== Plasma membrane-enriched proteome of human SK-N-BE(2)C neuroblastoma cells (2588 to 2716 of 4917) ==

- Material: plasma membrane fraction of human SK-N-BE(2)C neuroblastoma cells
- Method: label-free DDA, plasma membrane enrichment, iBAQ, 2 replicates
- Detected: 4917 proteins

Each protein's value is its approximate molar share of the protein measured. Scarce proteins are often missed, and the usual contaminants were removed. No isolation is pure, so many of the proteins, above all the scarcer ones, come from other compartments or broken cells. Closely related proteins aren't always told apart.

{"Gene name": "UBAP2L", "Name": "Ubiquitin-associated protein 2-like", "Abundance (ppm)": 14, "Annotated in": "nucleus and chromosome"}
{"Gene name": "NHSL2", "Name": "NHS-like protein 2", "Abundance (ppm)": 14, "Annotated in": ""}
{"Gene name": "SYVN1", "Name": "E3 ubiquitin-protein ligase synoviolin", "Abundance (ppm)": 14, "Annotated in": "endoplasmic reticulum"}
{"Gene name": "PPM1B", "Name": "Protein phosphatase 1B", "Abundance (ppm)": 14, "Annotated in": "cytoplasm and cytosol"}
{"Gene name": "RRP12", "Name": "RRP12-like protein", "Abundance (ppm)": 14, "Annotated in": "nucleus and nucleolus"}
{"Gene name": "SAP18", "Name": "Histone deacetylase complex subunit SAP18", "Abundance (ppm)": 14, "Annotated in": "nucleus and cytoplasm"}
{"Gene name": "STX4", "Name": "Syntaxin-4", "Abundance (ppm)": 14, "Annotated in": "cell membrane and cell projection"}
{"Gene name": "ADD3", "Name": "Gamma-adducin", "Abundance (ppm)": 14, "Annotated in": "cytoplasm and cytoskeleton"}
{"Gene name": "KCMF1", "Name": "E3 ubiquitin-protein ligase KCMF1", "Abundance (ppm)": 14, "Annotated in": "cytoplasm and late endosome"}
{"Gene name": "P4HA2", "Name": "Prolyl 4-hydroxylase subunit alpha-2", "Abundance (ppm)": 14, "Annotated in": "endoplasmic reticulum"}
{"Gene name": "SNX2", "Name": "Sorting nexin-2", "Abundance (ppm)": 14, "Annotated in": "early endosome membrane and cell projection"}
{"Gene name": "DAZAP1", "Name": "DAZ-associated protein 1", "Abundance (ppm)": 14, "Annotated in": "cytoplasm and nucleus"}
{"Gene name": "SPG7", "Name": "Mitochondrial inner membrane m-AAA protease component paraplegin", "Abundance (ppm)": 14, "Annotated in": "mitochondrion"}
{"Gene name": "EIF2B4", "Name": "Translation initiation factor eIF2B subunit delta", "Abundance (ppm)": 13, "Annotated in": "cytoplasm and cytosol"}
{"Gene name": "RSU1", "Name": "Ras suppressor protein 1", "Abundance (ppm)": 13, "Annotated in": ""}
{"Gene name": "MYBBP1A", "Name": "Myb-binding protein 1A", "Abundance (ppm)": 13, "Annotated in": "cytoplasm and nucleus"}
{"Gene name": "MRPS18A", "Name": "Large ribosomal subunit protein mL66", "Abundance (ppm)": 13, "Annotated in": "mitochondrion"}
{"Gene name": "G6PD", "Name": "Glucose-6-phosphate 1-dehydrogenase", "Abundance (ppm)": 13, "Annotated in": "cytoplasm and cytosol"}
{"Gene name": "GPD2", "Name": "Glycerol-3-phosphate dehydrogenase, mitochondrial", "Abundance (ppm)": 13, "Annotated in": "mitochondrion"}
{"Gene name": "RNH1", "Name": "Ribonuclease inhibitor", "Abundance (ppm)": 13, "Annotated in": "cytoplasm and nucleus"}
{"Gene name": "NCAPD2", "Name": "Condensin complex subunit 1", "Abundance (ppm)": 13, "Annotated in": "nucleus and cytoplasm"}
{"Gene name": "MBD3", "Name": "Methyl-CpG-binding domain protein 3", "Abundance (ppm)": 13, "Annotated in": "nucleus and chromosome"}
{"Gene name": "PEPD", "Name": "Xaa-Pro dipeptidase", "Abundance (ppm)": 13, "Annotated in": ""}
{"Gene name": "COMTD1", "Name": "Catechol O-methyltransferase domain-containing protein 1", "Abundance (ppm)": 13, "Annotated in": "membrane"}
{"Gene name": "WARS1", "Name": "Tryptophan--tRNA ligase, cytoplasmic", "Abundance (ppm)": 13, "Annotated in": "cytoplasm"}
{"Gene name": "MRPS33", "Name": "Small ribosomal subunit protein mS33", "Abundance (ppm)": 13, "Annotated in": "mitochondrion"}
{"Gene name": "SAPCD2", "Name": "Suppressor APC domain-containing protein 2", "Abundance (ppm)": 13, "Annotated in": "cytoplasm and nucleus"}
{"Gene name": "KPNA1", "Name": "Importin subunit alpha-5", "Abundance (ppm)": 13, "Annotated in": "cytoplasm and nucleus"}
{"Gene name": "HDAC2", "Name": "Histone deacetylase 2", "Abundance (ppm)": 13, "Annotated in": "nucleus and cytoplasm"}
{"Gene name": "DNAJC10", "Name": "DnaJ homolog subfamily C member 10", "Abundance (ppm)": 13, "Annotated in": "endoplasmic reticulum"}
{"Gene name": "ATF6", "Name": "Cyclic AMP-dependent transcription factor ATF-6 alpha", "Abundance (ppm)": 13, "Annotated in": "endoplasmic reticulum and Golgi"}
{"Gene name": "RRP1B", "Name": "Ribosomal RNA processing protein 1 homolog B", "Abundance (ppm)": 13, "Annotated in": "nucleus and nucleolus"}
{"Gene name": "DCTN5", "Name": "Dynactin subunit 5", "Abundance (ppm)": 13, "Annotated in": "cytoplasm and cytoskeleton"}
{"Gene name": "KGD4", "Name": "Alpha-ketoglutarate dehydrogenase component 4", "Abundance (ppm)": 13, "Annotated in": "mitochondrion"}
{"Gene name": "NIF3L1", "Name": "NIF3-like protein 1", "Abundance (ppm)": 13, "Annotated in": "cytoplasm and nucleus"}
{"Gene name": "HIP1", "Name": "Huntingtin-interacting protein 1", "Abundance (ppm)": 13, "Annotated in": "cytoplasm and nucleus"}
{"Gene name": "CD46", "Name": "Membrane cofactor protein", "Abundance (ppm)": 13, "Annotated in": "cytoplasmic vesicle and secretory vesicle"}
{"Gene name": "RBBP7", "Name": "Histone-binding protein RBBP7", "Abundance (ppm)": 13, "Annotated in": "nucleus"}
{"Gene name": "RRP7A", "Name": "Ribosomal RNA-processing protein 7 homolog A", "Abundance (ppm)": 13, "Annotated in": "nucleus and nucleolus"}
{"Gene name": "CRCP", "Name": "DNA-directed RNA polymerase III subunit RPC9", "Abundance (ppm)": 13, "Annotated in": "nucleus and cell membrane"}
{"Gene name": "PSMD9", "Name": "26S proteasome non-ATPase regulatory subunit 9", "Abundance (ppm)": 13, "Annotated in": ""}
{"Gene name": "FEN1", "Name": "Flap endonuclease 1", "Abundance (ppm)": 13, "Annotated in": "nucleus and nucleolus"}
{"Gene name": "TOR1B", "Name": "Torsin-1B", "Abundance (ppm)": 13, "Annotated in": "endoplasmic reticulum and nucleus"}
{"Gene name": "MBOAT7", "Name": "Membrane-bound acylglycerophosphatidylinositol O-acyltransferase MBOAT7", "Abundance (ppm)": 13, "Annotated in": "endoplasmic reticulum"}
{"Gene name": "SMC4", "Name": "Structural maintenance of chromosomes protein 4", "Abundance (ppm)": 13, "Annotated in": "nucleus and cytoplasm"}
{"Gene name": "RNF121", "Name": "E3 ubiquitin ligase RNF121", "Abundance (ppm)": 13, "Annotated in": "endoplasmic reticulum"}
{"Gene name": "GTPBP1", "Name": "GTP-binding protein 1", "Abundance (ppm)": 13, "Annotated in": "cytoplasm"}
{"Gene name": "PFDN1", "Name": "Prefoldin subunit 1", "Abundance (ppm)": 13, "Annotated in": ""}
{"Gene name": "NAT10", "Name": "RNA cytidine acetyltransferase", "Abundance (ppm)": 13, "Annotated in": "nucleus and nucleolus"}
{"Gene name": "B3GALNT1", "Name": "UDP-GalNAc:beta-1,3-N-acetylgalactosaminyltransferase 1", "Abundance (ppm)": 13, "Annotated in": "Golgi"}
{"Gene name": "LRRC8D", "Name": "Volume-regulated anion channel subunit LRRC8D", "Abundance (ppm)": 13, "Annotated in": "cell membrane and endoplasmic reticulum"}
{"Gene name": "POGLUT2", "Name": "Protein O-glucosyltransferase 2", "Abundance (ppm)": 13, "Annotated in": "endoplasmic reticulum"}
{"Gene name": "STK39", "Name": "STE20/SPS1-related proline-alanine-rich protein kinase", "Abundance (ppm)": 13, "Annotated in": "cytoplasm and nucleus"}
{"Gene name": "ECI1", "Name": "Enoyl-CoA delta isomerase 1, mitochondrial", "Abundance (ppm)": 13, "Annotated in": "mitochondrion"}
{"Gene name": "CAMK2G", "Name": "Calcium/calmodulin-dependent protein kinase type II subunit gamma", "Abundance (ppm)": 13, "Annotated in": "sarcoplasmic reticulum membrane"}
{"Gene name": "SF3B2", "Name": "Splicing factor 3B subunit 2", "Abundance (ppm)": 13, "Annotated in": "nucleus"}
{"Gene name": "MFSD14B/MFSD14CP", "Name": "Hippocampus abundant transcript-like protein 1", "Abundance (ppm)": 13, "Annotated in": "membrane"}
{"Gene name": "COPS4", "Name": "COP9 signalosome complex subunit 4", "Abundance (ppm)": 13, "Annotated in": "cytoplasm and nucleus"}
{"Gene name": "SLC25A26", "Name": "Mitochondrial S-adenosylmethionine carrier protein", "Abundance (ppm)": 13, "Annotated in": "mitochondrion"}
{"Gene name": "CPSF1", "Name": "Cleavage and polyadenylation specificity factor subunit 1", "Abundance (ppm)": 13, "Annotated in": "nucleus and nucleoplasm"}
{"Gene name": "CSNK1G2", "Name": "Casein kinase I isoform gamma-2", "Abundance (ppm)": 13, "Annotated in": "cytoplasm and cell cortex"}
{"Gene name": "UBQLN2", "Name": "Ubiquilin-2", "Abundance (ppm)": 13, "Annotated in": "cytoplasm and nucleus"}
{"Gene name": "SEL1L", "Name": "Protein sel-1 homolog 1", "Abundance (ppm)": 13, "Annotated in": "endoplasmic reticulum"}
{"Gene name": "NASP", "Name": "Nuclear autoantigenic sperm protein", "Abundance (ppm)": 13, "Annotated in": "cytoplasm and nucleus"}
{"Gene name": "CSNK1A1/CSNK1A1L", "Name": "Casein kinase I isoform alpha", "Abundance (ppm)": 13, "Annotated in": "cytoplasm and cytoskeleton"}
{"Gene name": "STRBP", "Name": "Spermatid perinuclear RNA-binding protein", "Abundance (ppm)": 13, "Annotated in": "cytoplasm"}
{"Gene name": "POLDIP3", "Name": "Polymerase delta-interacting protein 3", "Abundance (ppm)": 13, "Annotated in": "nucleus and cytoplasm"}
{"Gene name": "RRAGC", "Name": "Ras-related GTP-binding protein C", "Abundance (ppm)": 13, "Annotated in": "cytoplasm and nucleus"}
{"Gene name": "DISP2", "Name": "Protein dispatched homolog 2", "Abundance (ppm)": 13, "Annotated in": "membrane"}
{"Gene name": "DDX19A", "Name": "ATP-dependent RNA helicase DDX19A", "Abundance (ppm)": 13, "Annotated in": "cytoplasm and nucleus"}
{"Gene name": "WNK2", "Name": "Serine/threonine-protein kinase WNK2", "Abundance (ppm)": 13, "Annotated in": "cytoplasm and cell membrane"}
{"Gene name": "PPM1G", "Name": "Protein phosphatase 1G", "Abundance (ppm)": 13, "Annotated in": "cytoplasm and membrane"}
{"Gene name": "SLC36A4", "Name": "Neutral amino acid uniporter 4", "Abundance (ppm)": 13, "Annotated in": "lysosome"}
{"Gene name": "IARS2", "Name": "Isoleucine--tRNA ligase, mitochondrial", "Abundance (ppm)": 12, "Annotated in": "mitochondrion"}
{"Gene name": "EEFSEC", "Name": "Selenocysteine-specific elongation factor", "Abundance (ppm)": 12, "Annotated in": "cytoplasm and nucleus"}
{"Gene name": "ATG101", "Name": "Autophagy-related protein 101", "Abundance (ppm)": 12, "Annotated in": "cytoplasm and preautophagosomal structure"}
{"Gene name": "SEC24B", "Name": "Protein transport protein Sec24B", "Abundance (ppm)": 12, "Annotated in": "cytoplasmic vesicle and copii-coated vesicle membrane"}
{"Gene name": "SPG21", "Name": "Maspardin", "Abundance (ppm)": 12, "Annotated in": "cytoplasm and cytosol"}
{"Gene name": "HMGB3", "Name": "High mobility group protein B3", "Abundance (ppm)": 12, "Annotated in": "nucleus and chromosome"}
{"Gene name": "EXOSC9", "Name": "Exosome complex component RRP45", "Abundance (ppm)": 12, "Annotated in": "cytoplasm and nucleus"}
{"Gene name": "PEX3", "Name": "Peroxisomal biogenesis factor 3", "Abundance (ppm)": 12, "Annotated in": "peroxisome"}
{"Gene name": "PFAS", "Name": "Phosphoribosylformylglycinamidine synthase", "Abundance (ppm)": 12, "Annotated in": "cytoplasm"}
{"Gene name": "SRP54", "Name": "Signal recognition particle subunit SRP54", "Abundance (ppm)": 12, "Annotated in": "nucleus and cytoplasm"}
{"Gene name": "ITFG1", "Name": "T-cell immunomodulatory protein", "Abundance (ppm)": 12, "Annotated in": "secreted and membrane"}
{"Gene name": "PSMD4", "Name": "26S proteasome non-ATPase regulatory subunit 4", "Abundance (ppm)": 12, "Annotated in": ""}
{"Gene name": "NRM", "Name": "Nurim", "Abundance (ppm)": 12, "Annotated in": "nucleus"}
{"Gene name": "RAB11FIP2", "Name": "Rab11 family-interacting protein 2", "Abundance (ppm)": 12, "Annotated in": "cell projection and phagocytic cup"}
{"Gene name": "PDCD11", "Name": "Protein RRP5 homolog", "Abundance (ppm)": 12, "Annotated in": "nucleus and nucleolus"}
{"Gene name": "CCM2", "Name": "Cerebral cavernous malformations 2 protein", "Abundance (ppm)": 12, "Annotated in": "cytoplasm"}
{"Gene name": "SMC2", "Name": "Structural maintenance of chromosomes protein 2", "Abundance (ppm)": 12, "Annotated in": "nucleus and cytoplasm"}
{"Gene name": "CTNNBL1", "Name": "Beta-catenin-like protein 1", "Abundance (ppm)": 12, "Annotated in": "nucleus and cytoplasm"}
{"Gene name": "KIF11", "Name": "Kinesin-like protein KIF11", "Abundance (ppm)": 12, "Annotated in": "cytoplasm and cytoskeleton"}
{"Gene name": "UPF1", "Name": "Regulator of nonsense transcripts 1", "Abundance (ppm)": 12, "Annotated in": "cytoplasm and p-body"}
{"Gene name": "GORASP2", "Name": "Golgi reassembly-stacking protein 2", "Abundance (ppm)": 12, "Annotated in": "Golgi and endoplasmic reticulum"}
{"Gene name": "CLASP1", "Name": "CLIP-associating protein 1", "Abundance (ppm)": 12, "Annotated in": "cytoplasm and cytoskeleton"}
{"Gene name": "UTP15", "Name": "U3 small nucleolar RNA-associated protein 15 homolog", "Abundance (ppm)": 12, "Annotated in": "nucleus and nucleolus"}
{"Gene name": "LRP8", "Name": "Low-density lipoprotein receptor-related protein 8", "Abundance (ppm)": 12, "Annotated in": "cell membrane and secreted"}
{"Gene name": "PPIL1", "Name": "Peptidyl-prolyl cis-trans isomerase-like 1", "Abundance (ppm)": 12, "Annotated in": "nucleus"}
{"Gene name": "CGREF1", "Name": "Cell growth regulator with EF hand domain protein 1", "Abundance (ppm)": 12, "Annotated in": "secreted"}
{"Gene name": "XPO7", "Name": "Exportin-7", "Abundance (ppm)": 12, "Annotated in": "cytoplasm and nucleus"}
{"Gene name": "RAB32", "Name": "Ras-related protein Rab-32", "Abundance (ppm)": 12, "Annotated in": "mitochondrion and cytoplasmic vesicle"}
{"Gene name": "PSIP1", "Name": "PC4 and SFRS1-interacting protein", "Abundance (ppm)": 12, "Annotated in": "nucleus"}
{"Gene name": "DCUN1D1", "Name": "DCN1-like protein 1", "Abundance (ppm)": 12, "Annotated in": "nucleus and cytoplasm"}
{"Gene name": "PRKCE", "Name": "Protein kinase C epsilon type", "Abundance (ppm)": 12, "Annotated in": "cytoplasm and cytoskeleton"}
{"Gene name": "NECAP1", "Name": "Adaptin ear-binding coat-associated protein 1", "Abundance (ppm)": 12, "Annotated in": "cytoplasmic vesicle and clathrin-coated vesicle membrane"}
{"Gene name": "KIF5C", "Name": "Kinesin heavy chain isoform 5C", "Abundance (ppm)": 12, "Annotated in": "cytoplasm and cytoskeleton"}
{"Gene name": "TOMM40L", "Name": "Mitochondrial import receptor subunit TOM40B", "Abundance (ppm)": 12, "Annotated in": "mitochondrion"}
{"Gene name": "TMEM198", "Name": "Transmembrane protein 198", "Abundance (ppm)": 12, "Annotated in": "membrane and cell membrane"}
{"Gene name": "ARL6", "Name": "ADP-ribosylation factor-like protein 6", "Abundance (ppm)": 12, "Annotated in": "cell projection and cilium membrane"}
{"Gene name": "MYL3/MYL1", "Name": "Myosin light chain 3", "Abundance (ppm)": 12, "Annotated in": ""}
{"Gene name": "RAB33B", "Name": "Ras-related protein Rab-33B", "Abundance (ppm)": 12, "Annotated in": "Golgi and preautophagosomal structure membrane"}
{"Gene name": "LRRTM1", "Name": "Leucine-rich repeat transmembrane neuronal protein 1", "Abundance (ppm)": 12, "Annotated in": "cell membrane and postsynaptic cell membrane"}
{"Gene name": "UBE2J2", "Name": "Ubiquitin-conjugating enzyme E2 J2", "Abundance (ppm)": 12, "Annotated in": "endoplasmic reticulum"}
{"Gene name": "COMMD2", "Name": "COMM domain-containing protein 2", "Abundance (ppm)": 12, "Annotated in": "cytoplasm"}
{"Gene name": "ANXA7", "Name": "Annexin A7", "Abundance (ppm)": 12, "Annotated in": ""}
{"Gene name": "CYRIA", "Name": "CYFIP-related Rac1 interactor A", "Abundance (ppm)": 12, "Annotated in": "membrane"}
{"Gene name": "RGS4", "Name": "Regulator of G-protein signaling 4", "Abundance (ppm)": 12, "Annotated in": ""}
{"Gene name": "GOLPH3", "Name": "Golgi phosphoprotein 3", "Abundance (ppm)": 12, "Annotated in": "Golgi and mitochondrion"}
{"Gene name": "ACAA1", "Name": "3-ketoacyl-CoA thiolase, peroxisomal", "Abundance (ppm)": 12, "Annotated in": "peroxisome"}
{"Gene name": "NIPA2", "Name": "Magnesium transporter NIPA2", "Abundance (ppm)": 12, "Annotated in": "cell membrane and early endosome"}
{"Gene name": "TFG", "Name": "Protein TFG", "Abundance (ppm)": 12, "Annotated in": "endoplasmic reticulum"}
{"Gene name": "RGS16", "Name": "Regulator of G-protein signaling 16", "Abundance (ppm)": 12, "Annotated in": "membrane"}
{"Gene name": "ZDHHC6", "Name": "Palmitoyltransferase ZDHHC6", "Abundance (ppm)": 12, "Annotated in": "endoplasmic reticulum"}
{"Gene name": "NAGPA", "Name": "N-acetylglucosamine-1-phosphodiester alpha-N-acetylglucosaminidase", "Abundance (ppm)": 12, "Annotated in": "Golgi"}
{"Gene name": "SLC41A3", "Name": "Solute carrier family 41 member 3", "Abundance (ppm)": 12, "Annotated in": "mitochondrion"}
{"Gene name": "TNFRSF10B", "Name": "Tumor necrosis factor receptor superfamily member 10B", "Abundance (ppm)": 12, "Annotated in": "membrane"}
{"Gene name": "METTL2B/METTL2A", "Name": "tRNA N(3)-cytidine methyltransferase METTL2B", "Abundance (ppm)": 12, "Annotated in": "cytoplasm"}
{"Gene name": "WDR36", "Name": "WD repeat-containing protein 36", "Abundance (ppm)": 12, "Annotated in": "nucleus and nucleolus"}
{"Gene name": "PMPCA", "Name": "Mitochondrial-processing peptidase subunit alpha", "Abundance (ppm)": 12, "Annotated in": "mitochondrion"}